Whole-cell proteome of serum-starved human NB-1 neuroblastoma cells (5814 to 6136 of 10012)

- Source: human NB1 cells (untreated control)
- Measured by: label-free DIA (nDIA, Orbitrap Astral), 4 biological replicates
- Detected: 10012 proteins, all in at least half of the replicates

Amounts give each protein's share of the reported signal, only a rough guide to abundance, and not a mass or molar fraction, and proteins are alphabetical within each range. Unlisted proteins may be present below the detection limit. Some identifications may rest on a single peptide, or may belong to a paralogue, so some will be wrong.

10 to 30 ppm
- ABAT – 4-aminobutyrate aminotransferase, mitochondrial
- ABCD1 – ATP-binding cassette sub-family D member 1
- ABHD6 – Monoacylglycerol lipase ABHD6
- ACTR5 – Actin-related protein 5
- ADAT3 – Probable inactive tRNA-specific adenosine deaminase-like protein 3
- ADGRL1 – Adhesion G protein-coupled receptor L1
- ADPRHL1 – Inactive ADP-ribosyltransferase ARH2
- AFTPH – Aftiphilin
- AGO3 – Protein argonaute-3
- AKTIP – AKT-interacting protein
- ALDH3B1 – Aldehyde dehydrogenase family 3 member B1
- ANKRD27 – Ankyrin repeat domain-containing protein 27
- ANTXR2 – Anthrax toxin receptor 2
- AP1G2 – AP-1 complex subunit gamma-like 2
- AP3M2 – AP-3 complex subunit mu-2
- APC – Adenomatous polyposis coli protein
- ARFIP2 – Arfaptin-2
- ARHGAP21 – Rho GTPase-activating protein 21
- ARID4B – AT-rich interactive domain-containing protein 4B
- ASB6 – Ankyrin repeat and SOCS box protein 6
- ASH1L – Histone-lysine N-methyltransferase ASH1L
- ATP11A – Phospholipid-transporting ATPase IH
- ATP5MC2 – ATP synthase F(0) complex subunit C2, mitochondrial
- B4GAT1 – Beta-1,4-glucuronyltransferase 1
- BAALC – Brain and acute leukemia cytoplasmic protein
- BCAR3 – Breast cancer anti-estrogen resistance protein 3
- BNIP2 – BCL2/adenovirus E1B 19 kDa protein-interacting protein 2
- BORCS7 – BLOC-1-related complex subunit 7
- BORCS8 – BLOC-1-related complex subunit 8
- BRPF1 – Peregrin
- BSDC1 – BSD domain-containing protein 1
- C1orf52 – UPF0690 protein C1orf52
- C5orf24 – UPF0461 protein C5orf24
- C7orf25 – UPF0415 protein C7orf25
- C9orf72 – Guanine nucleotide exchange factor C9orf72
- CACUL1 – CDK2-associated and cullin domain-containing protein 1
- CARMIL1 – F-actin-uncapping protein LRRC16A
- CARNMT1 – Carnosine N-methyltransferase
- CBLL1 – E3 ubiquitin-protein ligase Hakai
- CBX2 – Chromobox protein homolog 2
- CCDC85B – Coiled-coil domain-containing protein 85B
- CDAN1 – Codanin-1
- CDC26 – Anaphase-promoting complex subunit CDC26
- CDK13 – Cyclin-dependent kinase 13
- CDK2AP1 – Cyclin-dependent kinase 2-associated protein 1
- CENPI – Centromere protein I
- CEP350 – Centrosome-associated protein 350
- CEP85 – Centrosomal protein of 85 kDa
- CGREF1 – Cell growth regulator with EF hand domain protein 1
- CHD9 – Chromodomain-helicase-DNA-binding protein 9
- CHEK2 – Serine/threonine-protein kinase Chk2
- CHMP2B – Charged multivesicular body protein 2b
- CLCN5 – H(+)/Cl(-) exchange transporter 5
- CLDND1 – Claudin domain-containing protein 1
- CLGN – Calmegin
- CLIC5 – Chloride intracellular channel protein 5
- CLMN – Calmin
- CMTM3 – CKLF-like MARVEL transmembrane domain-containing protein 3
- CMTM8 – CKLF-like MARVEL transmembrane domain-containing protein 8
- CNEP1R1 – Nuclear envelope phosphatase-regulatory subunit 1
- COL18A1 – Collagen alpha-1(XVIII) chain
- COX11 – Cytochrome c oxidase assembly protein COX11, mitochondrial
- COX14 – Cytochrome c oxidase assembly protein COX14
- CRELD2 – Protein disulfide isomerase CRELD2
- CROT – Peroxisomal carnitine O-octanoyltransferase
- CTDNEP1 – CTD nuclear envelope phosphatase 1
- CTIF – CBP80/20-dependent translation initiation factor
- CUEDC2 – CUE domain-containing protein 2
- CYGB – Cytoglobin
- CYLD – Ubiquitin carboxyl-terminal hydrolase CYLD
- CYREN – Cell cycle regulator of non-homologous end joining
- DACH1 – Dachshund homolog 1
- DAXX – Death domain-associated protein 6
- DCP2 – m7GpppN-mRNA hydrolase
- DGAT1 – Diacylglycerol O-acyltransferase 1
- DHRS11 – Dehydrogenase/reductase SDR family member 11
- DHRS13 – Dehydrogenase/reductase SDR family member 13
- DHX35 – Probable ATP-dependent RNA helicase DHX35
- DICER1 – Endoribonuclease Dicer
- DLG3 – Disks large homolog 3
- DLX5 – Homeobox protein DLX-5
- DNAJC21 – DnaJ homolog subfamily C member 21
- DNTTIP1 – Deoxynucleotidyltransferase terminal-interacting protein 1
- DPH6 – Diphthine--ammonia ligase
- DVL3 – Segment polarity protein dishevelled homolog DVL-3
- DYNC2I2 – Cytoplasmic dynein 2 intermediate chain 2
- DYRK1A – Dual specificity tyrosine-phosphorylation-regulated kinase 1A
- EBF1 – Transcription factor COE1
- EEF1AKMT4 – EEF1A lysine methyltransferase 4
- EHBP1L1 – EH domain-binding protein 1-like protein 1
- ELAPOR1 – Endosome/lysosome-associated apoptosis and autophagy regulator 1
- ENOSF1 – Mitochondrial enolase superfamily member 1
- ENTPD4 – Ectonucleoside triphosphate diphosphohydrolase 4
- EPC2 – Enhancer of polycomb homolog 2
- EPG5 – Ectopic P granules protein 5 homolog
- EPN3 – Epsin-3
- EPS8 – Epidermal growth factor receptor kinase substrate 8
- ERCC6 – DNA excision repair protein ERCC-6
- ETFRF1 – Electron transfer flavoprotein regulatory factor 1
- FABP6 – Gastrotropin
- FAM120B – Constitutive coactivator of peroxisome proliferator-activated receptor gamma
- FAM234A – Protein FAM234A
- FAM32A – Protein FAM32A
- FAM76B – Protein FAM76B
- FASTKD3 – FAST kinase domain-containing protein 3, mitochondrial
- FBRSL1 – Fibrosin-1-like protein
- FBXO21 – F-box only protein 21
- FBXO28 – F-box only protein 28
- FCHSD2 – F-BAR and double SH3 domains protein 2
- FER – Tyrosine-protein kinase Fer
- FHIP2B – FHF complex subunit HOOK-interacting protein 2B
- FKRP – Ribitol 5-phosphate transferase FKRP
- FPGS – Folylpolyglutamate synthase, mitochondrial
- FRY – Protein furry homolog
- FSD1L – FSD1-like protein
- FYN – Tyrosine-protein kinase Fyn
- GAB2 – GRB2-associated-binding protein 2
- GDE1 – Glycerophosphodiester phosphodiesterase 1
- GFER – FAD-linked sulfhydryl oxidase ALR
- GFOD1 – Glucose-fructose oxidoreductase domain-containing protein 1
- GIPC3 – PDZ domain-containing protein GIPC3
- GNA12 – Guanine nucleotide-binding protein subunit alpha-12
- GNG3 – Guanine nucleotide-binding protein G(I)/G(S)/G(O) subunit gamma-3
- GNG7 – Guanine nucleotide-binding protein G(I)/G(S)/G(O) subunit gamma-7
- GPC6 – Glypican-6
- GPS2 – G protein pathway suppressor 2
- GRAMD1B – Protein Aster-B
- GSE1 – Genetic suppressor element 1
- GTF2H1 – General transcription factor IIH subunit 1
- GTF2H3 – General transcription factor IIH subunit 3
- GTPBP2 – GTP-binding protein 2
- GTPBP3 – 5-taurinomethyluridine-[tRNA] synthase subunit GTPB3, mitochondrial
- GUCY1A1 – Guanylate cyclase soluble subunit alpha-1
- HDHD3 – Haloacid dehalogenase-like hydrolase domain-containing protein 3
- HEATR5A – HEAT repeat-containing protein 5A
- HOOK2 – Protein Hook homolog 2
- HSD17B8 – (3R)-3-hydroxyacyl-CoA dehydrogenase
- HSPB8 – Heat shock protein beta-8
- IFT52 – Intraflagellar transport protein 52 homolog
- IGF1R – Insulin-like growth factor 1 receptor
- ING3 – Inhibitor of growth protein 3
- INO80E – INO80 complex subunit E
- ITCH – E3 ubiquitin-protein ligase Itchy homolog
- JMY – Junction-mediating and -regulatory protein
- KAT5 – Histone acetyltransferase KAT5
- KCMF1 – E3 ubiquitin-protein ligase KCMF1
- KCTD10 – BTB/POZ domain-containing adapter for CUL3-mediated RhoA degradation protein 3
- KDM2B – Lysine-specific demethylase 2B
- KDM5B – Lysine-specific demethylase 5B
- KHDC4 – KH homology domain-containing protein 4
- KIAA2013 – Uncharacterized protein KIAA2013
- KLF3 – Krueppel-like factor 3
- KLHL11 – Kelch-like protein 11
- KMT2C – Histone-lysine N-methyltransferase 2C
- KMT2D – Histone-lysine N-methyltransferase 2D
- KPTN – KICSTOR complex protein kaptin
- LATS1 – Serine/threonine-protein kinase LATS1
- LIG4 – DNA ligase 4
- LIMD2 – LIM domain-containing protein 2
- LMBRD1 – Lysosomal cobalamin transport escort protein LMBD1
- LTBP1 – Latent-transforming growth factor beta-binding protein 1
- LUZP1 – Leucine zipper protein 1
- LZTR1 – Leucine-zipper-like transcriptional regulator 1
- MAFG – Transcription factor MafG
- MAP3K7 – Mitogen-activated protein kinase kinase kinase 7
- MAP4K3 – Mitogen-activated protein kinase kinase kinase kinase 3
- MAP7D3 – MAP7 domain-containing protein 3
- MAPK12 – Mitogen-activated protein kinase 12
- MARF1 – Meiosis regulator and mRNA stability factor 1
- MBOAT2 – Membrane-bound glycerophospholipid O-acyltransferase 2
- MCC – Colorectal mutant cancer protein
- MEA1 – Male-enhanced antigen 1
- MED18 – Mediator of RNA polymerase II transcription subunit 18
- MED9 – Mediator of RNA polymerase II transcription subunit 9
- MEX3B – RNA-binding protein MEX3B
- MEX3D – RNA-binding protein MEX3D
- MICAL2 – [F-actin]-monooxygenase MICAL2
- MID1 – E3 ubiquitin-protein ligase Midline-1
- MLST8 – Target of rapamycin complex subunit LST8
- MOCS3 – Adenylyltransferase and sulfurtransferase MOCS3
- MPLKIP – M-phase-specific PLK1-interacting protein
- MRPL32 – Large ribosomal subunit protein bL32m
- MRPL35 – Large ribosomal subunit protein bL35m
- MRPL51 – Large ribosomal subunit protein mL51
- MTCL1 – Microtubule cross-linking factor 1
- MYO19 – Unconventional myosin-XIX
- NABP2 – SOSS complex subunit B1
- NBR1 – Next to BRCA1 gene 1 protein
- NDUFB7 – NADH dehydrogenase [ubiquinone] 1 beta subcomplex subunit 7
- NID1 – Nidogen-1
- NPRL3 – GATOR1 complex protein NPRL3
- NSL1 – Kinetochore-associated protein NSL1 homolog
- NTAQ1 – Protein N-terminal glutamine amidohydrolase
- OBSL1 – Obscurin-like protein 1
- OSBPL6 – Oxysterol-binding protein-related protein 6
- OSTM1 – Osteopetrosis-associated transmembrane protein 1
- PACC1 – Proton-activated chloride channel
- PACSIN3 – Protein kinase C and casein kinase substrate in neurons protein 3
- PATZ1 – POZ-, AT hook-, and zinc finger-containing protein 1
- PCDHGA3 – Protocadherin gamma-A3
- PDE10A – cAMP and cAMP-inhibited cGMP 3',5'-cyclic phosphodiesterase 10A
- PDE3B – cGMP-inhibited 3',5'-cyclic phosphodiesterase 3B
- PEAK1 – Inactive tyrosine-protein kinase PEAK1
- PEDS1 – Plasmanylethanolamine desaturase 1
- PFKFB4 – 6-phosphofructo-2-kinase/fructose-2,6-bisphosphatase 4
- PGAP4 – GPI-N-acetylgalactosamine transferase PGAP4
- PHAF1 – Phagosome assembly factor 1
- PHKA2 – Phosphorylase b kinase regulatory subunit alpha, liver isoform
- PHYKPL – 5-phosphohydroxy-L-lysine phospho-lyase
- PI4K2B – Phosphatidylinositol 4-kinase type 2-beta
- PIANP – PILR alpha-associated neural protein
- PIGW – Glucosaminyl-phosphatidylinositol-acyltransferase PIGW
- PIK3CA – Phosphatidylinositol 4,5-bisphosphate 3-kinase catalytic subunit alpha isoform
- PIMREG – Protein PIMREG
- PITPNM1 – Membrane-associated phosphatidylinositol transfer protein 1
- PKP4 – Plakophilin-4
- PLD2 – Phospholipase D2
- PLEKHA2 – Pleckstrin homology domain-containing family A member 2
- PLSCR3 – Phospholipid scramblase 3
- POLR2J – DNA-directed RNA polymerase II subunit RPB11-a
- PPP3CC – Serine/threonine-protein phosphatase 2B catalytic subunit gamma isoform
- PRAG1 – Inactive tyrosine-protein kinase PRAG1
- PRKAR1B – cAMP-dependent protein kinase type I-beta regulatory subunit
- PRPF18 – Pre-mRNA-splicing factor 18
- PRR14L – Protein PRR14L
- PSD3 – PH and SEC7 domain-containing protein 3
- PTCD2 – Pentatricopeptide repeat-containing protein 2, mitochondrial
- PTGES – Prostaglandin E synthase
- PTPN13 – Tyrosine-protein phosphatase non-receptor type 13
- PTPRD – Receptor-type tyrosine-protein phosphatase delta
- PWWP2A – PWWP domain-containing protein 2A
- R3HDM1 – R3H domain-containing protein 1
- RAB29 – Ras-related protein Rab-7L1
- RAB3B – Ras-related protein Rab-3B
- RAMACL – RNA guanine-N7 methyltransferase-activating subunit-like protein
- RAP1GAP2 – Rap1 GTPase-activating protein 2
- RAP2B – Ras-related protein Rap-2b
- RAP2C – Ras-related protein Rap-2c
- RASA3 – Ras GTPase-activating protein 3
- RDH13 – Retinol dehydrogenase 13
- RECQL4 – ATP-dependent DNA helicase Q4
- REEP2 – Receptor expression-enhancing protein 2
- REL – Proto-oncogene c-Rel
- RET – Proto-oncogene tyrosine-protein kinase receptor Ret
- RHBDD1 – Rhomboid-related protein 4
- RMND5A – E3 ubiquitin-protein transferase RMND5A
- RNF170 – E3 ubiquitin-protein ligase RNF170
- ROGDI – Protein rogdi homolog
- RRP8 – Ribosomal RNA-processing protein 8
- RSBN1 – Lysine-specific demethylase 9
- RUSC1 – AP-4 complex accessory subunit RUSC1
- SAMSN1 – SAM domain-containing protein SAMSN-1
- SASH1 – SAM and SH3 domain-containing protein 1
- SCAMP5 – Secretory carrier-associated membrane protein 5
- SCAP – Sterol regulatory element-binding protein cleavage-activating protein
- SEC14L2 – SEC14-like protein 2
- SEMA5A – Semaphorin-5A
- SHC1 – SHC-transforming protein 1
- SIN3B – Paired amphipathic helix protein Sin3b
- SLC19A1 – Reduced folate transporter
- SLC20A2 – Sodium-dependent phosphate transporter 2
- SLC25A40 – Mitochondrial glutathione transporter SLC25A40
- SLC25A46 – Mitochondrial outer membrane protein SLC25A46
- SLC31A1 – High affinity copper uptake protein 1
- SLC6A15 – Sodium-dependent neutral amino acid transporter B(0)AT2
- SLIT3 – Slit homolog 3 protein
- SMG7 – Nonsense-mediated mRNA decay factor SMG7
- SMPD1 – Sphingomyelin phosphodiesterase
- SNUPN – Snurportin-1
- SNX8 – Sorting nexin-8
- SPG11 – Spatacsin
- SSH2 – Protein phosphatase Slingshot homolog 2
- SSNA1 – Microtubule nucleation factor SSNA1
- STK4 – Serine/threonine-protein kinase 4
- STXBP2 – Syntaxin-binding protein 2
- SUFU – Suppressor of fused homolog
- TAF3 – Transcription initiation factor TFIID subunit 3
- TAF6 – Transcription initiation factor TFIID subunit 6
- TAOK3 – Serine/threonine-protein kinase TAO3
- TBC1D2B – TBC1 domain family member 2B
- TBC1D9 – TBC1 domain family member 9
- TCF25 – Ribosome quality control complex subunit TCF25
- THTPA – Thiamine-triphosphatase
- TIAM1 – Rho guanine nucleotide exchange factor TIAM1
- TIFA – TRAF-interacting protein with FHA domain-containing protein A
- TIMM22 – Mitochondrial import inner membrane translocase subunit Tim22
- TM7SF3 – Transmembrane 7 superfamily member 3
- TMEM120A – Transmembrane protein 120A
- TMEM63B – Mechanosensitive cation channel TMEM63B
- TNC – Tenascin
- TNFAIP8 – Tumor necrosis factor alpha-induced protein 8
- TOM1L1 – TOM1-like protein 1
- TRIM65 – E3 ubiquitin-protein ligase TRIM65
- TSC1 – Hamartin
- TSPAN14 – Tetraspanin-14
- TSPAN15 – Tetraspanin-15
- TSPYL1 – Testis-specific Y-encoded-like protein 1
- TTYH3 – Protein tweety homolog 3
- TULP3 – Tubby-related protein 3
- TUT1 – Speckle targeted PIP5K1A-regulated poly(A) polymerase
- UCK1 – Uridine-cytidine kinase 1
- ULBP2 – UL16-binding protein 2
- UNC13B – Protein unc-13 homolog B
- UQCC3 – Ubiquinol-cytochrome-c reductase complex assembly factor 3
- USP16 – Ubiquitin carboxyl-terminal hydrolase 16
- USP36 – Ubiquitin carboxyl-terminal hydrolase 36
- UXS1 – UDP-glucuronic acid decarboxylase 1
- WDR20 – WD repeat-containing protein 20
- WDR7 – WD repeat-containing protein 7
- WT1 – Wilms tumor protein
- YAF2 – YY1-associated factor 2
- YOD1 – Ubiquitin thioesterase OTU1
- ZC3HAV1L – Zinc finger CCCH-type antiviral protein 1-like
- ZDHHC20 – Palmitoyltransferase ZDHHC20
- ZDHHC6 – Palmitoyltransferase ZDHHC6
- ZER1 – Protein zer-1 homolog
- ZFAND1 – AN1-type zinc finger protein 1
- ZKSCAN8 – Zinc finger protein with KRAB and SCAN domains 8
- ZNF516 – Zinc finger protein 516
- ZNF568 – Zinc finger protein 568
- ZNF574 – Zinc finger protein 574
- ZNF706 – Zinc finger protein 706
- ZNFX1 – NFX1-type zinc finger-containing protein 1